SDHA, Succinate dehydrogenase [ubiquinone] flavoprotein subunit, mitochondrial, Ovis aries

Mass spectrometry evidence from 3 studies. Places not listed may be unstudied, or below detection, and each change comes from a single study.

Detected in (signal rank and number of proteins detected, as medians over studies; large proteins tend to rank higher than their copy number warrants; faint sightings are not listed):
* liver | rank 130 of 3400 (1 study)
* sperm | rank 300 of 580 (1 study)
* lymphatic muscle cells | rank 480 of 770 (1 study)